## Protein changes in human frontal cortex with cerebral amyloid angiopathy compared with non-demented controls (rows 1–362 of 725)

Post-mortem frontal cortex from donors with cerebral amyloid angiopathy was compared with cortex from non-demented donors at Braak stages 0 to 3. In cerebral amyloid angiopathy, amyloid-beta builds up in the walls of small arteries and capillaries of the brain, which weakens them and can cause bleeding. Tissue homogenates were analysed by label-free mass spectrometry.

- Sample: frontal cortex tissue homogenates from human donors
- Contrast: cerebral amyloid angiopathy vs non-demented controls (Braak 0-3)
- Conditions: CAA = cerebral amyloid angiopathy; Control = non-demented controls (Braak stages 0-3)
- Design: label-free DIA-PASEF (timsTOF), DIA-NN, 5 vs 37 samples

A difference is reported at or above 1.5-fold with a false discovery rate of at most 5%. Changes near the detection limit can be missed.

Of 4105 proteins tested, 254 were higher and 471 lower in “CAA” than in “Control”.

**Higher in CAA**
- ICAM1 [P05362]: 3.6x, 5/5 agree, q=1e-07
- APCS [P02743]: 3.6x, 5/5 agree, q=2e-07
- H2AZ1/H2AZ2 [P0C0S5]: 3.4x, 5/5 agree, q=2e-07
- ALOX5 [P09917]: 3.3x, 5/5 agree, q=5e-05
- FAM107A [O95990]: 2.9x, 5/5 agree, q=7e-07
- FBP1 [P09467]: 2.8x, 5/5 agree, q=1e-07
- CD44 [P16070]: 2.7x, 5/5 agree, q=2e-08
- ANXA2 [P07355]: 2.6x, 5/5 agree, q=5e-08
- CES1 [P23141]: 2.6x, 5/5 agree, q=0.0003
- HTRA1 [Q92743]: 2.5x, 5/5 agree, q=9e-06
- CPVL [Q9H3G5]: 2.5x, 5/5 agree, q=2e-06
- CYP4F11 [Q9HBI6]: 2.4x, 5/5 agree, q=3e-05
- PRELP [P51888]: 2.4x, 5/5 agree, q=0.003
- STAU1 [O95793]: 2.4x, 2/2 agree, q=0.009
- GFAP [P14136]: 2.3x, 5/5 agree, q=2e-08
- EFHD1 [Q9BUP0]: 2.3x, 5/5 agree, q=1e-05
- CPM [P14384]: 2.3x, 5/5 agree, q=0.0001
- DAO [P14920]: 2.3x, 4/5 agree, q=0.008
- CD109 [Q6YHK3]: 2.3x, 5/5 agree, q=3e-05
- SCGN [O76038]: 2.3x, 3/3 agree, q=0.001
- S100A10 [P60903]: 2.3x, 5/5 agree, q=6e-06
- HAPLN2 [Q9GZV7]: 2.2x, 5/5 agree, q=0.0001
- SCIN [Q9Y6U3]: 2.2x, 5/5 agree, q=0.0007
- C4A [P0C0L4]: 2.2x, 5/5 agree, q=1e-05
- ENPP6 [Q6UWR7]: 2.2x, 5/5 agree, q=0.0007
- S100A6 [P06703]: 2.2x, 5/5 agree, q=1e-06
- LTF [P02788]: 2.2x, 5/5 agree, q=0.005
- SURF1 [Q15526]: 2.2x, 3/3 agree, q=0.01
- GCHFR [P30047]: 2.2x, 5/5 agree, q=9e-07
- FBLN1 [P23142]: 2.2x, 5/5 agree, q=1e-05
- PVALB [P20472]: 2.2x, 5/5 agree, q=3e-06
- AHNAK [Q09666]: 2.1x, 5/5 agree, q=2e-09
- STRBP [Q96SI9]: 2.1x, 5/5 agree, q=6e-05
- HP [P00738]: 2.1x, 5/5 agree, q=0.005
- COL6A1 [P12109]: 2.1x, 5/5 agree, q=8e-05
- GMPR [P36959]: 2.1x, 5/5 agree, q=7e-08
- MCM7 [P33993]: 2x, 2/2 agree, q=0.006
- GJA1 [P17302]: 2x, 5/5 agree, q=6e-06
- PHLDB1 [Q86UU1]: 2x, 5/5 agree, q=0.01
- BAG3 [O95817]: 2x, 5/5 agree, q=1e-08
- MECP2 [P51608]: 2x, 5/5 agree, q=9e-06
- ILF3 [Q12906]: 2x, 5/5 agree, q=7e-07
- CAPS [Q13938]: 2x, 5/5 agree, q=7e-06
- RAB8A [P61006]: 2x, 3/3 agree, q=0.01
- ILF2 [Q12905]: 2x, 5/5 agree, q=1e-07
- ANXA1 [P04083]: 2x, 5/5 agree, q=9e-07
- PMP2 [P02689]: 1.9x, 5/5 agree, q=0.006
- SQSTM1 [Q13501]: 1.9x, 5/5 agree, q=0.0002
- PADI2 [Q9Y2J8]: 1.9x, 5/5 agree, q=9e-08
- MARCKSL1 [P49006]: 1.9x, 5/5 agree, q=2e-06
- TTR [P02766]: 1.9x, 5/5 agree, q=0.0002
- LCP1 [P13796]: 1.9x, 5/5 agree, q=3e-07
- PGAM2 [P15259]: 1.9x, 5/5 agree, q=4e-06
- APOE [P02649]: 1.9x, 5/5 agree, q=2e-05
- NPY [P01303]: 1.9x, 4/5 agree, q=0.01
- CD99 [P14209]: 1.9x, 5/5 agree, q=0.003
- FAH [P16930]: 1.9x, 5/5 agree, q=5e-08
- SMOC1 [Q9H4F8]: 1.9x, 4/4 agree, q=0.002
- YBX1 [P67809]: 1.9x, 5/5 agree, q=0.02
- OLFML3 [Q9NRN5]: 1.8x, 5/5 agree, q=0.03
- IGHV3-23/IGHV3-30/IGHV3-30-5 [P01764]: 1.8x, 5/5 agree, q=0.007
- COL12A1 [Q99715]: 1.8x, 5/5 agree, q=0.004
- ITGB5 [P18084]: 1.8x, 4/4 agree, q=0.001
- APIP [Q96GX9]: 1.8x, 5/5 agree, q=0.001
- BDH2 [Q9BUT1]: 1.8x, 5/5 agree, q=7e-08
- SLC14A1 [Q13336]: 1.8x, 5/5 agree, q=0.0002
- IGLV1-47 [P01700]: 1.8x, 5/5 agree, q=0.005
- COL14A1 [Q05707]: 1.8x, 5/5 agree, q=0.002
- BST1 [Q10588]: 1.8x, 4/4 agree, q=0.003
- CDH20 [Q9HBT6]: 1.8x, 5/5 agree, q=0.0007
- MATN2 [O00339]: 1.8x, 5/5 agree, q=0.006
- ANO6 [Q4KMQ2]: 1.8x, 5/5 agree, q=3e-06
- CALB2 [P22676]: 1.8x, 5/5 agree, q=2e-07
- PLSCR4 [Q9NRQ2]: 1.8x, 5/5 agree, q=3e-05
- EPHX2 [P34913]: 1.8x, 5/5 agree, q=6e-05
- GIGYF2 [Q6Y7W6]: 1.8x, 2/2 agree, q=0.009
- TBXAS1 [P24557]: 1.8x, 5/5 agree, q=6e-06
- PI16 [Q6UXB8]: 1.8x, 5/5 agree, q=0.002
- PTER [Q96BW5]: 1.8x, 4/5 agree, q=0.0002
- SF3B5 [Q9BWJ5]: 1.8x, 4/4 agree, q=0.01
- NQO1 [P15559]: 1.8x, 5/5 agree, q=0.0003
- MPO [P05164]: 1.8x, 4/4 agree, q=0.01
- VIM [P08670]: 1.8x, 4/5 agree, q=0.01
- LSM3 [P62310]: 1.7x, 5/5 agree, q=6e-06
- ELAVL3 [Q14576]: 1.7x, 5/5 agree, q=0.0001
- CYBB [P04839]: 1.7x, 5/5 agree, q=0.0002
- SLC6A9 [P48067]: 1.7x, 5/5 agree, q=0.0004
- NPC2 [P61916]: 1.7x, 5/5 agree, q=0.0005
- CPQ [Q9Y646]: 1.7x, 5/5 agree, q=6e-06
- MFGE8 [Q08431]: 1.7x, 5/5 agree, q=0.04
- TAOK3 [Q9H2K8]: 1.7x, 4/4 agree, q=0.0001
- SLC7A2 [P52569]: 1.7x, 4/4 agree, q=0.002
- HLA-DRB1 [P01911]: 1.7x, 5/5 agree, q=0.006
- GPD1 [P21695]: 1.7x, 5/5 agree, q=0.0003
- ASAH1 [Q13510]: 1.7x, 5/5 agree, q=9e-08
- DDAH2 [O95865]: 1.7x, 5/5 agree, q=3e-07
- FOLR2 [P14207]: 1.7x, 5/5 agree, q=0.006
- DBI [P07108]: 1.7x, 5/5 agree, q=2e-08
- COL6A3 [P12111]: 1.7x, 5/5 agree, q=0.005
- VCAN [P13611]: 1.7x, 5/5 agree, q=0.0001
- ANXA5 [P08758]: 1.7x, 5/5 agree, q=9e-09
- TP53BP1 [Q12888]: 1.7x, 5/5 agree, q=0.009
- RBKS [Q9H477]: 1.7x, 5/5 agree, q=7e-08
- LAMB2 [P55268]: 1.7x, 4/5 agree, q=0.0002
- GUSB [P08236]: 1.7x, 5/5 agree, q=4e-06
- ADIRF [Q15847]: 1.7x, 4/5 agree, q=0.0003
- BAX [Q07812]: 1.7x, 5/5 agree, q=2e-07
- UQCC3 [Q6UW78]: 1.7x, 4/4 agree, q=0.0005
- SAFB [Q15424]: 1.7x, 5/5 agree, q=7e-05
- NTM [Q9P121]: 1.7x, 5/5 agree, q=5e-05
- CTSC [P53634]: 1.7x, 5/5 agree, q=0.001
- MSN [P26038]: 1.7x, 5/5 agree, q=8e-09
- SCN4B [Q8IWT1]: 1.7x, 5/5 agree, q=0.001
- FMOD [Q06828]: 1.7x, 5/5 agree, q=0.02
- DNASE2 [O00115]: 1.7x, 5/5 agree, q=7e-08
- CD82 [P27701]: 1.7x, 5/5 agree, q=0.004
- FRZB [Q92765]: 1.7x, 5/5 agree, q=0.01
- CLN5 [O75503]: 1.7x, 5/5 agree, q=0.0005
- PSMB10 [P40306]: 1.7x, 5/5 agree, q=9e-05
- FGA [P02671]: 1.7x, 5/5 agree, q=0.04
- CTSH [P09668]: 1.7x, 5/5 agree, q=0.002
- TP53I3 [Q53FA7]: 1.7x, 5/5 agree, q=0.002
- ALDH1A1 [P00352]: 1.7x, 5/5 agree, q=1e-05
- ACIN1 [Q9UKV3]: 1.7x, 5/5 agree, q=0.006
- SCAMP2 [O15127]: 1.7x, 5/5 agree, q=4e-06
- EWSR1 [Q01844]: 1.7x, 5/5 agree, q=2e-05
- PRDX6 [P30041]: 1.7x, 5/5 agree, q=2e-09
- PGM5 [Q15124]: 1.7x, 5/5 agree, q=2e-05
- S100A13 [Q99584]: 1.6x, 5/5 agree, q=6e-05
- PTGR1 [Q14914]: 1.6x, 5/5 agree, q=1e-05
- SPP1 [P10451]: 1.6x, 5/5 agree, q=0.006
- PTPRC [P08575]: 1.6x, 5/5 agree, q=0.0005
- CTSS [P25774]: 1.6x, 5/5 agree, q=0.005
- PCNP [Q8WW12]: 1.6x, 5/5 agree, q=0.0002
- ANLN [Q9NQW6]: 1.6x, 5/5 agree, q=0.002
- CYB5R2 [Q6BCY4]: 1.6x, 5/5 agree, q=9e-05
- S100A4 [P26447]: 1.6x, 5/5 agree, q=0.004
- FTL [P02792]: 1.6x, 5/5 agree, q=8e-05
- LAMP1 [P11279]: 1.6x, 5/5 agree, q=2e-08
- VWA5A [O00534]: 1.6x, 5/5 agree, q=5e-06
- S100A1 [P23297]: 1.6x, 5/5 agree, q=0.0006
- ASCC1 [Q8N9N2]: 1.6x, 5/5 agree, q=0.001
- PAXX [Q9BUH6]: 1.6x, 4/5 agree, q=0.001
- NICOL1 [Q5BLP8]: 1.6x, 4/4 agree, q=0.0004
- KHDRBS1 [Q07666]: 1.6x, 5/5 agree, q=4e-05
- CA8 [P35219]: 1.6x, 5/5 agree, q=0.0003
- PLA2G4B [P0C869]: 1.6x, 5/5 agree, q=0.0009
- AZGP1 [P25311]: 1.6x, 5/5 agree, q=0.0002
- RFTN2 [Q52LD8]: 1.6x, 5/5 agree, q=7e-07
- PLIN3 [O60664]: 1.6x, 5/5 agree, q=6e-05
- MVP [Q14764]: 1.6x, 5/5 agree, q=0.0006
- NECTIN2 [Q92692]: 1.6x, 5/5 agree, q=0.0008
- CPPED1 [Q9BRF8]: 1.6x, 5/5 agree, q=0.001
- MYOF [Q9NZM1]: 1.6x, 5/5 agree, q=0.0003
- S100B [P04271]: 1.6x, 5/5 agree, q=4e-05
- GGT1 [P19440]: 1.6x, 4/5 agree, q=0.007
- PBLD [P30039]: 1.6x, 5/5 agree, q=6e-06
- ENTPD2 [Q9Y5L3]: 1.6x, 4/5 agree, q=0.0008
- PLXDC2 [Q6UX71]: 1.6x, 5/5 agree, q=2e-05
- GPRC5B [Q9NZH0]: 1.6x, 5/5 agree, q=0.0006
- FN1 [P02751]: 1.6x, 5/5 agree, q=0.003
- SF3B3 [Q15393]: 1.6x, 5/5 agree, q=3e-07
- VAMP3 [Q15836]: 1.6x, 5/5 agree, q=0.001
- SBDS [Q9Y3A5]: 1.6x, 5/5 agree, q=2e-08
- COTL1 [Q14019]: 1.6x, 5/5 agree, q=7e-08
- HSPG2 [P98160]: 1.6x, 5/5 agree, q=0.0002
- KCNC1 [P48547]: 1.6x, 5/5 agree, q=0.0001
- EML2 [O95834]: 1.6x, 5/5 agree, q=3e-07
- CHMP4B [Q9H444]: 1.6x, 5/5 agree, q=0.0007
- SMARCC2 [Q8TAQ2]: 1.6x, 5/5 agree, q=0.0003
- ITIH5 [Q86UX2]: 1.6x, 5/5 agree, q=0.001
- CIB1 [Q99828]: 1.6x, 5/5 agree, q=0.01
- ARPC4 [P59998]: 1.6x, 5/5 agree, q=2e-05
- TAGLN2 [P37802]: 1.6x, 5/5 agree, q=4e-06
- ACY3 [Q96HD9]: 1.6x, 3/3 agree, q=0.04
- TMEM109 [Q9BVC6]: 1.6x, 5/5 agree, q=4e-06
- SORD [Q00796]: 1.6x, 5/5 agree, q=2e-07
- FABP7 [O15540]: 1.6x, 5/5 agree, q=4e-06

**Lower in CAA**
- PRKRA [O75569]: 3.7x, 5/5 agree, q=4e-08
- P2RX7 [Q99572]: 3.7x, 5/5 agree, q=4e-05
- PHYHIP [Q92561]: 3.3x, 5/5 agree, q=2e-05
- NECAB1 [Q8N987]: 3.2x, 5/5 agree, q=9e-14
- PDXK [O00764]: 3.1x, 5/5 agree, q=4e-07
- HNRNPLL [Q8WVV9]: 3.1x, 5/5 agree, q=0.0003
- OTUB1 [Q96FW1]: 3.1x, 5/5 agree, q=4e-08
- TTC39C [Q8N584]: 2.9x, 4/4 agree, q=8e-09
- SMYD5 [Q6GMV2]: 2.9x, 5/5 agree, q=3e-07
- PDE1B [Q01064]: 2.9x, 5/5 agree, q=1e-06
- KIAA0513 [O60268]: 2.8x, 5/5 agree, q=2e-09
- PDPK1 [O15530]: 2.8x, 5/5 agree, q=2e-05
- TGM2 [P21980]: 2.8x, 5/5 agree, q=5e-07
- PITPNC1 [Q9UKF7]: 2.8x, 5/5 agree, q=2e-06
- CLUH [O75153]: 2.7x, 5/5 agree, q=2e-08
- FDX2 [Q6P4F2]: 2.7x, 5/5 agree, q=6e-12
- XRCC5 [P13010]: 2.7x, 5/5 agree, q=0.0003
- VIPAS39 [Q9H9C1]: 2.7x, 4/4 agree, q=1e-05
- TNPO2 [O14787]: 2.6x, 4/4 agree, q=1e-06
- SCAI [Q8N9R8]: 2.6x, 5/5 agree, q=6e-11
- DUSP3 [P51452]: 2.6x, 5/5 agree, q=2e-07
- SCYL1 [Q96KG9]: 2.6x, 2/2 agree, q=0.0002
- MAP2K1 [Q02750]: 2.6x, 5/5 agree, q=2e-08
- PPME1 [Q9Y570]: 2.6x, 5/5 agree, q=4e-06
- HMGCS1 [Q01581]: 2.6x, 4/4 agree, q=3e-05
- XRCC6 [P12956]: 2.6x, 5/5 agree, q=0.0003
- G3BP2 [Q9UN86]: 2.6x, 5/5 agree, q=4e-06
- PICK1 [Q9NRD5]: 2.5x, 5/5 agree, q=2e-06
- MAPK10 [P53779]: 2.5x, 5/5 agree, q=0.0002
- AP3S1 [Q92572]: 2.5x, 5/5 agree, q=2e-09
- AGPAT4 [Q9NRZ5]: 2.5x, 5/5 agree, q=9e-05
- FARSB [Q9NSD9]: 2.5x, 5/5 agree, q=2e-10
- GLS [O94925]: 2.4x, 5/5 agree, q=2e-06
- STXBP1 [P61764]: 2.4x, 5/5 agree, q=9e-14
- TARDBP [Q13148]: 2.4x, 4/4 agree, q=0.0005
- GDAP1L1 [Q96MZ0]: 2.4x, 5/5 agree, q=1e-06
- POR [P16435]: 2.4x, 5/5 agree, q=1e-05
- SMAP1 [Q8IYB5]: 2.4x, 5/5 agree, q=1e-07
- ATL1 [Q8WXF7]: 2.4x, 5/5 agree, q=5e-10
- EPM2AIP1 [Q7L775]: 2.4x, 2/2 agree, q=0.002
- VGF [O15240]: 2.4x, 5/5 agree, q=3e-07
- PPP2R5B [Q15173]: 2.4x, 4/5 agree, q=0.0001
- CKB [P12277]: 2.3x, 5/5 agree, q=0.003
- PPM1F [P49593]: 2.3x, 5/5 agree, q=2e-09
- PIP4K2B [P78356]: 2.3x, 5/5 agree, q=6e-06
- CYRIA [Q9H0Q0]: 2.3x, 5/5 agree, q=6e-08
- HACE1 [Q8IYU2]: 2.3x, 5/5 agree, q=0.002
- GORASP2 [Q9H8Y8]: 2.3x, 5/5 agree, q=5e-05
- ARHGAP26 [Q9UNA1]: 2.3x, 5/5 agree, q=2e-07
- LARS2 [Q15031]: 2.3x, 5/5 agree, q=1e-05
- CADPS [Q9ULU8]: 2.3x, 5/5 agree, q=3e-08
- GLS2 [Q9UI32]: 2.3x, 2/2 agree, q=0.006
- OGDHL [Q9ULD0]: 2.3x, 5/5 agree, q=7e-08
- RAP1GAP [P47736]: 2.3x, 5/5 agree, q=9e-05
- VPS29 [Q9UBQ0]: 2.3x, 5/5 agree, q=6e-07
- HSP90AB1 [P08238]: 2.3x, 5/5 agree, q=2e-06
- PLCL2 [Q9UPR0]: 2.3x, 5/5 agree, q=2e-05
- PNMA1 [Q8ND90]: 2.3x, 4/4 agree, q=0.02
- TBCD [Q9BTW9]: 2.3x, 5/5 agree, q=0.0008
- DIS3L2 [Q8IYB7]: 2.3x, 5/5 agree, q=5e-06
- PIN1 [Q13526]: 2.2x, 5/5 agree, q=0.0001
- EHD3 [Q9NZN3]: 2.2x, 5/5 agree, q=4e-06
- GLRX5 [Q86SX6]: 2.2x, 5/5 agree, q=1e-07
- CORO1A [P31146]: 2.2x, 5/5 agree, q=1e-10
- RFK [Q969G6]: 2.2x, 5/5 agree, q=4e-07
- SMAP2 [Q8WU79]: 2.2x, 5/5 agree, q=1e-06
- HNRNPUL2 [Q1KMD3]: 2.2x, 5/5 agree, q=0.0002
- LONP1 [P36776]: 2.2x, 5/5 agree, q=2e-06
- PPIL1 [Q9Y3C6]: 2.2x, 5/5 agree, q=0.0003
- MAP2K4 [P45985]: 2.2x, 5/5 agree, q=1e-07
- COMMD3 [Q9UBI1]: 2.2x, 5/5 agree, q=3e-06
- WDR13 [Q9H1Z4]: 2.2x, 5/5 agree, q=4e-05
- PPIL3 [Q9H2H8]: 2.2x, 5/5 agree, q=8e-05
- F8A1 [P23610]: 2.2x, 4/4 agree, q=0.0004
- TMEM94 [Q12767]: 2.2x, 4/4 agree, q=0.001
- DNM1L [O00429]: 2.2x, 5/5 agree, q=6e-09
- GNL1 [P36915]: 2.2x, 5/5 agree, q=4e-05
- HTT [P42858]: 2.2x, 5/5 agree, q=7e-07
- PDE1C [Q14123]: 2.2x, 4/5 agree, q=0.002
- GABRB2 [P47870]: 2.1x, 5/5 agree, q=1e-06
- RAB3GAP2 [Q9H2M9]: 2.1x, 3/3 agree, q=0.0005
- PHYHIPL [Q96FC7]: 2.1x, 5/5 agree, q=9e-10
- FSD1 [Q9BTV5]: 2.1x, 5/5 agree, q=0.0003
- DDX1 [Q92499]: 2.1x, 4/5 agree, q=0.004
- COPE [O14579]: 2.1x, 5/5 agree, q=8e-07
- VARS1 [P26640]: 2.1x, 5/5 agree, q=2e-07
- COMMD4 [Q9H0A8]: 2.1x, 4/4 agree, q=0.001
- LRPPRC [P42704]: 2.1x, 5/5 agree, q=1e-05
- DSTN [P60981]: 2.1x, 5/5 agree, q=1e-05
- KIF1A [Q12756]: 2.1x, 5/5 agree, q=1e-05
- VPS35 [Q96QK1]: 2.1x, 5/5 agree, q=9e-08
- DNM3 [Q9UQ16]: 2.1x, 5/5 agree, q=0.003
- GATC [O43716]: 2.1x, 5/5 agree, q=0.0002
- YWHAG [P61981]: 2.1x, 5/5 agree, q=2e-05
- EIF5 [P55010]: 2.1x, 4/5 agree, q=0.0007
- NUDT2 [P50583]: 2.1x, 5/5 agree, q=3e-06
- NUDT9 [Q9BW91]: 2.1x, 5/5 agree, q=0.0009
- PRKDC [P78527]: 2.1x, 4/5 agree, q=0.0009
- ISG15 [P05161]: 2x, 5/5 agree, q=0.0002
- DNM1 [Q05193]: 2x, 5/5 agree, q=0.002
- SCFD1 [Q8WVM8]: 2x, 5/5 agree, q=5e-05
- PTCD3 [Q96EY7]: 2x, 4/4 agree, q=5e-05
- USP32 [Q8NFA0]: 2x, 3/3 agree, q=0.003
- FMR1 [Q06787]: 2x, 4/4 agree, q=0.0005
- SUCLG1 [P53597]: 2x, 5/5 agree, q=4e-06
- RDH13 [Q8NBN7]: 2x, 5/5 agree, q=5e-05
- GAD2 [Q05329]: 2x, 5/5 agree, q=2e-06
- PREP [P48147]: 2x, 5/5 agree, q=8e-08
- ACAP2 [Q15057]: 2x, 3/3 agree, q=4e-06
- METAP1 [P53582]: 2x, 2/2 agree, q=0.004
- DBNL [Q9UJU6]: 2x, 5/5 agree, q=6e-07
- SUCLA2 [Q9P2R7]: 2x, 5/5 agree, q=5e-07
- SARM1 [Q6SZW1]: 2x, 4/4 agree, q=0.0002
- SIRT5 [Q9NXA8]: 2x, 5/5 agree, q=6e-06
- PHF24 [Q9UPV7]: 2x, 5/5 agree, q=0.001
- USP4 [Q13107]: 2x, 4/4 agree, q=0.0004
- AP3B2 [Q13367]: 2x, 5/5 agree, q=3e-06
- CLVS1 [Q8IUQ0]: 2x, 5/5 agree, q=3e-06
- INPP4A [Q96PE3]: 2x, 5/5 agree, q=0.0004
- PRKAR1B [P31321]: 2x, 5/5 agree, q=0.0003
- OSBP2 [Q969R2]: 2x, 4/5 agree, q=0.0004
- PTGES3 [Q15185]: 2x, 5/5 agree, q=0.006
- COPG1 [Q9Y678]: 2x, 5/5 agree, q=0.001
- FBXO2 [Q9UK22]: 2x, 5/5 agree, q=0.0001
- HSCB [Q8IWL3]: 1.9x, 5/5 agree, q=6e-06
- PHYHD1 [Q5SRE7]: 1.9x, 4/5 agree, q=7e-05
- RABGGTB [P53611]: 1.9x, 4/4 agree, q=0.0001
- NCK2 [O43639]: 1.9x, 5/5 agree, q=0.0001
- CACNA1C [Q13936]: 1.9x, 3/3 agree, q=9e-05
- GNB2 [P62879]: 1.9x, 5/5 agree, q=2e-08
- HMOX2 [P30519]: 1.9x, 5/5 agree, q=4e-05
- SACM1L [Q9NTJ5]: 1.9x, 5/5 agree, q=0.0003
- SEC23A [Q15436]: 1.9x, 5/5 agree, q=0.004
- TRAP1 [Q12931]: 1.9x, 5/5 agree, q=2e-08
- AARS1 [P49588]: 1.9x, 5/5 agree, q=0.0005
- XPO1 [O14980]: 1.9x, 5/5 agree, q=0.009
- CSNK2A2 [P19784]: 1.9x, 5/5 agree, q=3e-06
- HNRNPA2B1 [P22626]: 1.9x, 5/5 agree, q=0.02
- RDH11 [Q8TC12]: 1.9x, 5/5 agree, q=0.0006
- NIT1 [Q86X76]: 1.9x, 5/5 agree, q=4e-07
- RABGGTA [Q92696]: 1.9x, 5/5 agree, q=8e-05
- INPP4B [O15327]: 1.9x, 5/5 agree, q=4e-05
- CCT6B [Q92526]: 1.9x, 5/5 agree, q=6e-08
- GRPEL1 [Q9HAV7]: 1.9x, 5/5 agree, q=9e-06
- AP1G1 [O43747]: 1.9x, 5/5 agree, q=3e-06
- CARM1 [Q86X55]: 1.9x, 5/5 agree, q=7e-06
- LRRC40 [Q9H9A6]: 1.9x, 5/5 agree, q=0.001
- COPA [P53621]: 1.9x, 5/5 agree, q=0.004
- PSMD10 [O75832]: 1.9x, 4/5 agree, q=0.0003
- ARFGAP1 [Q8N6T3]: 1.9x, 5/5 agree, q=4e-06
- STUB1 [Q9UNE7]: 1.9x, 5/5 agree, q=0.0002
- OSBPL9 [Q96SU4]: 1.9x, 3/3 agree, q=0.01
- MRPS31 [Q92665]: 1.9x, 3/3 agree, q=9e-05
- CPT2 [P23786]: 1.9x, 4/5 agree, q=2e-05
- PDE2A [O00408]: 1.9x, 5/5 agree, q=5e-05
- ECPAS [Q5VYK3]: 1.9x, 5/5 agree, q=4e-05
- ARHGAP35 [Q9NRY4]: 1.9x, 5/5 agree, q=0.0008
- PRKAR2B [P31323]: 1.9x, 5/5 agree, q=9e-10
- HNRNPA1 [P09651]: 1.9x, 5/5 agree, q=0.007
- ATG4B [Q9Y4P1]: 1.9x, 3/3 agree, q=0.004
- ATIC [P31939]: 1.9x, 5/5 agree, q=0.0002
- STK38L [Q9Y2H1]: 1.9x, 4/4 agree, q=0.006
- VPS51 [Q9UID3]: 1.9x, 5/5 agree, q=0.001
- UCHL1 [P09936]: 1.9x, 5/5 agree, q=5e-10
- CSDE1 [O75534]: 1.9x, 5/5 agree, q=0.002
- GCLC [P48506]: 1.9x, 4/5 agree, q=6e-05
- ARIH1 [Q9Y4X5]: 1.9x, 5/5 agree, q=0.0003
- PTPA [Q15257]: 1.8x, 5/5 agree, q=4e-06
- ROCK2 [O75116]: 1.8x, 5/5 agree, q=6e-08
- YWHAB [P31946]: 1.8x, 5/5 agree, q=9e-05
- UCHL5 [Q9Y5K5]: 1.8x, 5/5 agree, q=0.001
- IPO9 [Q96P70]: 1.8x, 5/5 agree, q=0.0005
- DDHD1 [Q8NEL9]: 1.8x, 5/5 agree, q=2e-06
- HNRNPH1 [P31943]: 1.8x, 5/5 agree, q=0.001
- EIF4G3 [O43432]: 1.8x, 5/5 agree, q=0.0001
- NAT8L [Q8N9F0]: 1.8x, 5/5 agree, q=7e-06
- AP3M2 [P53677]: 1.8x, 5/5 agree, q=2e-05
- WDFY1 [Q8IWB7]: 1.8x, 5/5 agree, q=2e-05

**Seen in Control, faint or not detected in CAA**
- AGPAT3 [Q9NRZ7]: 36/37 replicates
- ITPKA [P23677]: 34/37 replicates
- ZNRD2 [O60232]: 34/37 replicates
- VPS36 [Q86VN1]: 32/37 replicates
- HLCS [P50747]: 31/37 replicates
- ICA1 [Q05084]: 31/37 replicates

Serum amyloid P component and the protease HTRA1, both found in vascular amyloid, rise together with ICAM1, CD44, GFAP, annexin A2 and S100A6/S100A10, pointing to vascular and astrocytic involvement. Many neuronal signalling proteins are lower. Only five affected donors were studied, so individual variation may account for part of the list.